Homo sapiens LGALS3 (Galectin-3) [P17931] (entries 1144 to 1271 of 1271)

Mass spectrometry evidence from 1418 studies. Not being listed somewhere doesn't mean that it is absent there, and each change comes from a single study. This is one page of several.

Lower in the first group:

* laser-microdissected inner epidermis (excluding stratum corneum) of human skin biopsies | lesional psoriasis skin vs healthy control skin | 3.3x (n=8)
* human Ff-I01 iPSCs differentiated into hepatocyte-like cells in 2D culture | day 7 of differentiation vs day 0 iPSCs | 2.2x (n=3)
* human Ff-I01 iPSCs differentiated into hepatocyte-like cells in 2D culture | day 9 of differentiation vs day 0 iPSCs | 1.7x (n=3)
* human K029A melanoma cells | chronic BRAF-inhibitor resistant vs parental, both DMSO-treated | 14x (n=3)
* immortalized human KM155C25 skeletal muscle satellite cells | differentiation day 3 (72 h) vs proliferating myoblasts (day -1) | 1.6x (n=3)
* immortalized human KM155C25 skeletal muscle satellite cells | differentiation day 4 (96 h) vs proliferating myoblasts (day -1) | 1.8x (n=3)
* human LNCaP prostate cancer cells vs human RWPE-1 benign prostate epithelial cells | LNCaP prostate cancer cells vs benign RWPE-1 cells, both in MEM | quantified only in RWPE-1 MEM (n=3)
* early-stage non-small cell lung cancer tumours | large cell neuroendocrine carcinoma vs adenocarcinoma | 1.5x (n=10)
* human MCF-7 breast cancer cells FACS-sorted from 3D spheroids | co-culture with neural progenitor cells vs spheroids alone | 2.9x (n=4)
* human MCF7 breast cancer cells | STARD7 shRNA knockdown vs control shRNA | 1.6x (n=3)
* human MCF-7 breast cancer cells | human plasma-like medium vs conventional DMEM, both in 2D culture | 2x (n=4)
* human MCF7 breast cancer cells | tamoxifen-resistant (TAMR) cells with 4-hydroxytamoxifen vs parental cells in normal medium | 1.7x (n=3)
* human MDA-MB-231 breast cancer cells | CX-5461 (18 h) vs untreated | 1.5x (n=5)
* in vitro polarized macrophages derived from blood monocytes of healthy donors | M1 polarization (LPS + IFN-gamma) vs M2 polarization (IL-4 + IL-13) | 2.1x (n=3)
* monocyte-derived myeloid cells from healthy human blood donors | CAF-induced MDSC vs immature dendritic cells | 1.5x (n=3)
* human NCI-H929 multiple myeloma cells | KANSL2 overexpression vs empty-vector control | 1.5x (n=4)
* human PaTu-8902 pancreatic cancer cells | 5 uM brequinar (24 h) vs DMSO | 1.6x (n=3)
* human PaTu-8902 pancreatic cancer cells | 500 nM brequinar (7 days) vs DMSO | 1.3x (n=3)
* human ReNcell neural stem cells differentiated into neurons | day 8 vs day 0 of neuronal induction, 3D culture | 1.5x (n=2)
* human ReNcell neural stem cells differentiated into neurons | day 18 vs day 0 of neuronal induction, 3D culture | 2.5x (n=2)
* right ventricular myocardium of human hearts | HFrEF with right ventricular dysfunction vs non-failing donor hearts | 1.5x (n=10)
* human RPE1 cells arrested in G1 with palbociclib | enlarged cells vs contact-inhibited cells, both in palbociclib for 6 days | 2.2x (n=3)
* in vitro differentiated human SGBS adipocytes | rosiglitazone vs DMSO (8 days) | 1.8x (n=3)
* in vitro differentiated human SGBS adipocytes | 10 µM TBBPA vs DMSO (8 days) | 1.6x (n=4)
* in vitro differentiated human SGBS adipocytes | 10 µM TCBPA vs DMSO (8 days) | 1.5x (n=4)
* human SH-SY5Y neuroblastoma cells | differentiated vs undifferentiated, wild type | 2.9x (n=3)
* human SH-SY5Y neuroblastoma cells | differentiation for 10 days vs undifferentiated, wild type | 1.6x (n=3)
* skin biopsies of human volunteers and psoriasis patients | psoriatic lesional skin vs healthy skin | 2x (n=5)
* skin biopsies of human volunteers and psoriasis patients | lesional vs normally looking skin of psoriasis patients | 2.2x (n=5)
* full-thickness skin biopsies from leg wounds of healthy older adults | 2 days after wounding vs 1 day after wounding | 2.1x (n=14)
* full-thickness skin biopsies from leg wounds of healthy older adults | 7 days after wounding vs 1 day after wounding | 2.1x (n=14)
* human SK-N-BE2 neuroblastoma cells expressing Cas9 | MPP8 knockout vs non-targeting control | 1.7x (n=3)
* human SKOV3-IP1 ovarian cancer cells | 500 nM decitabine vs untreated | 1.7x (n=3)
* formalin-fixed paraffin-embedded soft tissue sarcoma tumours from patients | synovial sarcoma vs undifferentiated pleomorphic sarcoma | 3.1x (n=8)
* sonicate fluid from arthroplasty components removed at revision surgery from people | periprosthetic joint infection vs non-infectious arthroplasty failure | 2.4x (n=24)
* human pluripotent stem cells differentiating into cerebral organoids | 4 days vs 0 min of differentiation | 1.7x (n=4)
* human pluripotent stem cells differentiating into cerebral organoids | 8 days vs 0 min of differentiation | 1.9x (n=4)
* tear fluid collected on Schirmer strips from human adults | Sjögren's syndrome dry eye vs healthy subjects | 6x (n=6)
* human THP-1 cells | Semliki Forest virus infection vs mock | 2.3x (n=4)
* human thymus tissue | type B3 thymoma vs type A thymoma | 3.9x (n=5)
* human U251 glioblastoma cells | 10 µM ALGERNON (72 h) vs untreated | 1.6x (n=3)
* human UM-Chor1 chordoma cells expressing Cas9 | TBXT-inhibiting DARPin D4 vs control DARPin E3_5, both with non-targeting sgRNA | 3.1x (n=3)
* human UM-Chor1 chordoma cells expressing Cas9 | TBXT-inhibiting DARPin D4 vs control DARPin E3_5, both with IGFBP3 knockout | 2.4x (n=3)
* uterine fibroid tissue from women undergoing surgery vs uterine myometrium tissue from women undergoing surgery for uterine fibroids | fibroid vs myometrium | 1.4x (n=39)
* human WaGa Merkel cell carcinoma cells | TA shRNA knockdown vs wild type (10 days) | 3.2x (n=3)

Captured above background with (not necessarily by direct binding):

* streptavidin pull-downs of biotinylated proteins from CD9-knockout human A549 lung epithelial cells | CD9-TurboID vs cytosolic TurboID, 30 min biotin | quantified only in CD9 uninfected 30 min (n=3)
* neutravidin pull-downs of biotinylated proteins from human adipocytes differentiated in culture from adipose-derived progenitor cells | PLIN1-APEX2 labeling vs negative control without H2O2, both with forskolin | quantified only in PLIN1 Fsk (n=3)
* anti-HA immunoprecipitates from human ARPE19 cells with doxycycline-inducible CLN3-HA | CLN3-HA pull-down in complete medium vs control pull-down | 9.7x (n=3)
* anti-HA immunoprecipitates from human ARPE19 cells with doxycycline-inducible CLN3-HA | CLN3-HA pull-down under starvation vs control pull-down | 10x (n=3)
* streptavidin pull-downs of surface proximity-biotinylated proteins from human BLM melanoma cells | anti-PD-L1 proximity biotinylation pull-down vs IgG1 isotype control | 7.6x (n=3)
* StcE E447D mucin pull-downs from human Capan-2 pancreatic cancer cell lysate vs human Capan-2 pancreatic cancer cell lysate | StcE E447D pull-down vs unenriched lysate | 28x (n=3)
* antibody pull-downs from live cultured human cells | 2E7 antibody pull-down vs control IgG pull-down, both with in situ crosslinking | quantified only in 2E7 crosslinked (n=2)
* anti-HA pull-downs from human glioblastoma cells | CD47 pull-down vs control vector | quantified only in CD47 full length (n=3)
* biotinylated DNA pull-downs from nuclear extracts of human glioblastoma stem cells | IQGAP3 promoter region 1 DNA pull-down vs control pull-down | quantified only in promoter region 1 (n=2)
* biotinylated DNA pull-downs from nuclear extracts of human glioblastoma stem cells | IQGAP3 promoter region 2 DNA pull-down vs control pull-down | quantified only in promoter region 2 (n=2)
* streptavidin pull-downs of biotinylated nuclear proteins from human HCT116 cells | RBM42-APEX2 pull-down vs parental control without APEX2, untreated | 14x (n=3)
* Strep-Tactin pull-downs from human HEK293 cells with doxycycline-induced tagged protein expression | SLC12A6 pull-down vs GFP-SH control pull-down | quantified only in SLC12A6 bait (n=2)
* Strep-Tactin pull-downs from human HEK293 Jump-In cells expressing Strep-HA tagged bait | SLC6A8 wild-type pull-down vs GFP alone | quantified only in SLC6A8 WT (n=2)
* StrepTactin pull-downs from doxycycline-induced human HEK 293 cells overexpressing a Strep-HA-tagged bait | SLC4A2 pull-down vs GFP alone | quantified only in SLC4A2 (n=2)
* human 293T cells expressing APEX2 alone or APEX2-tagged ER exit site components | APEX2-SEC31A vs APEX2 alone, in TECPR2 mutant cells | quantified only in MUT SEC31A (n=4)
* Strep-Tactin pull-downs from human HEK293T cells | TTC30B wild type pull-down vs control-transfected cells | quantified only in TTC30B wt (n=6)
* streptavidin pull-downs of APEX2-labelled proteins from human HEK293T cells expressing APEX2 fusion constructs | wild-type ZFP36L1-APEX2 pull-down vs GFP-APEX2 control | 2x (n=3)
* human HepG2 cell lysate immunoprecipitated with protein G beads | anti-Gal-3 immunoprecipitation vs no-antibody control | 34x (n=4)
* affinity purifications from immortalized normal human astrocytes | CCDC88A-ALK pull-down vs empty vector pull-down | 2.4x (n=3)
* anti-FLAG pull-downs from human LS174T colon epithelial cells | IRE1β-FLAG pull-down vs control without transgene | 3.5x (n=3)
* BAR pull-downs from human MCF7 cells | ERα BAR vs no-primary-antibody control | 3.8x (n=3)
* anti-galectin-9 immunoprecipitates from human monocyte-derived dendritic cells vs anti-IgG isotype control immunoprecipitates from human monocyte-derived dendritic cells | galectin-9 IP vs isotype IgG IP | 12x (n=3)
* anti-mesothelin immunoprecipitates from human NOMO-1 acute myeloid leukemia cells | MSLN immunoprecipitation in wild-type vs MSLN knockout cells | 6.5x (n=5)
* streptavidin pull-downs from patient-derived glioblastoma culture U3017MG | surface-biotinylated capture vs control capture, hypoxia | 9.7x (n=3)
* GFP-Trap pull-downs from human PC3 prostate cancer cells sorted by surface PODXL | high-surface GFP-PODXL pull-down vs GFP alone | 3.5x (n=3)
* primary high-grade serous ovarian cancer cells derived from patient ascites and cultured ex vivo | 3D spheres enriched for cancer stem cells vs adherent 2D culture | 2.2x (n=10)
* streptavidin pull-downs from human SH-SY5Y cells stably expressing myc-APEX2-CCNF | APEX2-CCNF biotinylation with biotin-phenol vs without biotin-phenol | quantified only in with biotin-phenol (n=3)
* streptavidin pull-downs from human U87MG glioma cells | surface-biotinylated capture vs control capture, normoxia | 17x (n=3)
* streptavidin pull-downs from human U87MG glioma cells | surface-biotinylated capture vs control capture, hypoxia | 6.9x (n=3)
* streptavidin pull-downs of biotin-phenol-labeled proteins from human UW228 medulloblastoma cells expressing FRS2 fusions | FRS2-APEX2 pull-down vs FRS2-mNeonGreen no-APEX control, in serum-free medium | 7.5x (n=3)

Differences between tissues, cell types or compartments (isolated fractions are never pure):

* Homo sapiens | embryonal carcinoma cells vs foreskin fibroblasts | 13x lower (n=3)
* Homo sapiens A549 cells | late vs early endosomes, infected without amphotericin B | 2x higher (n=3)
* guanidine-HCl extracts of thoracic aortic aneurysm tissue from patients | anion exchange early peak vs protein extract | 4.4x lower (n=3)
* guanidine-HCl extracts of thoracic aortic aneurysm tissue from patients | anion exchange late peak vs protein extract | 15x lower (n=4)
* Homo sapiens ascites | EV-rich SEC fraction vs bulk protein SEC fraction | 2.7x higher (n=12)
* Homo sapiens | blood outgrowth endothelial cells vs umbilical vein endothelial cells, both untreated | 3.5x higher (n=3)
* extracellular vesicles isolated by density gradient from postmortem brain tissue of individuals with Alzheimer's disease | density fraction 4 (endo-lysosomal-enriched EVs) vs fraction 1 (plasma membrane-enriched EVs) | 2.6x lower (n=8)
* extracellular vesicles isolated by density gradient from postmortem brain tissue of individuals with Alzheimer's disease | density fraction 8 vs fraction 1 | 4.5x lower (n=5)
* washed milk fat globules from human breast milk | milk fat globule membrane fraction vs intact milk fat globules | 2.7x lower (n=12)
* FACS-sorted T cell populations from peripheral blood of healthy adult volunteers | MAIT cells vs non-MAIT CD8+ T cells | 12x higher (n=3)
* Homo sapiens CD4+ T cells | nucleus vs cytosol, resting cells | 2.5x lower (n=3)
* Homo sapiens CD4+ T cells | membrane/organelle fraction vs cytosol, resting cells | 2x lower (n=3)
* Homo sapiens | artery vs adjacent parenchyma, non-demented control | 5x higher (n=4)
* Homo sapiens | cultured fibroblasts vs cultured keratinocytes | 4.3x higher (n=5)
* Homo sapiens | embryonic stem cells vs foreskin fibroblasts | quantified only in Fibroblasts (n=3)
* Homo sapiens | fibroblasts vs iPSCs | 12x higher (n=3)
* Homo sapiens | foreskin fibroblasts vs H9 embryonic stem cells | 6.9x higher (n=3)
* Homo sapiens | foreskin fibroblasts vs HS980 embryonic stem cells | 6.2x higher (n=3)
* Homo sapiens foreskin fibroblasts | nuclear vs cytoplasmic fraction, mock-infected | 1.9x lower (n=3)
* FFPE IDH-wild-type glioblastoma tissue sections | yellow vs red HAVOC partition | 2.5x higher (n=3)
* Homo sapiens HBMEC/ciB cells | plasma membrane vs crude membrane in HBMEC/ciB cells | 1.7x higher (n=3)
* Homo sapiens plasma membrane | HBMEC/ciB vs hCMEC/D3 plasma membrane | 7.1x lower (n=3)
* Homo sapiens hCMEC/D3 cells | plasma membrane vs crude membrane in hCMEC/D3 cells | 1.7x higher (n=3)
* Homo sapiens | immortalized HCMEC/D3 cells vs primary HBMVEC | 1.8x higher (n=3)
* Homo sapiens | HCT116 vs HCT15 cells, both with BSA vehicle | 1.6x lower (n=6)
* Homo sapiens | hepatic stellate cells vs hepatocytes | 87x higher (n=3)
* Homo sapiens | HepG2 cells vs PH5CH hepatocytes | 1.6x lower (n=3)
* Homo sapiens | HT-29 cells vs iPSCs | 12x higher (n=3)
* Homo sapiens | Huh-7 Lunet hepatoma cells vs HEK293 cells | quantified only in Huh-7 Lunet (n=4)
* Homo sapiens | HUVECs vs iPSCs | 6.2x higher (n=3)
* Homo sapiens | hiPS cells vs HEK293 cells, both carrying inducible KRAB-dCas9 | 7.4x lower (n=3)
* Homo sapiens | KURAMOCHI vs NIHOVCAR3 cells | 8.8x lower (n=6)
* Homo sapiens | KURAMOCHI vs CAOV3 cells | 6.7x lower (n=6)
* Homo sapiens | liver sinusoidal endothelial cells vs hepatocytes | 84x higher (n=3)
* Homo sapiens | MCF-7 vs HEK293 cells | 13x higher (n=3)
* extracellular vesicles from human MDA-MB-231 breast cancer cells | MoVes vs small EVs | 1.6x higher (n=3)
* serum-free conditioned medium of human MRC5 lung fibroblasts | extracellular vesicle fraction vs soluble factor fraction | 4x lower (n=5)
* Homo sapiens | hSYN1::dTomato+ neurons vs SOX2::EGFP+ progenitors at day 90 | 2.1x lower (n=3)
* Homo sapiens | hSYN1::dTomato+ neurons vs SOX2::EGFP+ progenitors at day 120 | 2.3x lower (n=3)
* Homo sapiens | ductal organoids vs exocrine tissue | 4.1x higher (n=2)
* Homo sapiens | islets vs exocrine tissue, non-pregnant | 3.3x lower (n=6)
* Homo sapiens | stroma vs tumor epithelium | 2x lower (n=15)
* Homo sapiens | PC3 vs 22RV1 cells, both vehicle controls in full medium | 21x higher (n=2)
* Homo sapiens | regulatory T cells vs conventional CD4+ T cells | 22x higher (n=3)
* Homo sapiens cell surface | RS4;11 B-ALL cells vs EBV B lymphoblastoid cells | quantified only in EBV B cells (n=3)
* Homo sapiens | SCC-25 cells vs HSC-6 cells | 2.7x higher (n=3)
* Homo sapiens | skull vs pelvis | 1.9x lower (n=15)
* human SW480 colorectal cancer cells | small extracellular vesicles vs cell lysate | 3.9x higher (n=3)
* human SW480 colorectal cancer cells | large extracellular vesicles vs cell lysate | 2.8x higher (n=3)
* human SW620 colorectal cancer cells | small extracellular vesicles vs cell lysate | 2x higher (n=3)
* human SW620 colorectal cancer cells | large extracellular vesicles vs cell lysate | 2x higher (n=3)
* Homo sapiens | fibroblast-like synoviocytes vs mesenchymal stromal cells | 2.9x higher (n=5)

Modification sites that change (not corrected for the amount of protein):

* K176 acetylation (P17931): human HAP1 cells | HDAC3 knockout with catalytically inactive HDAC3 vs wild type | 1.5x lower (n=3)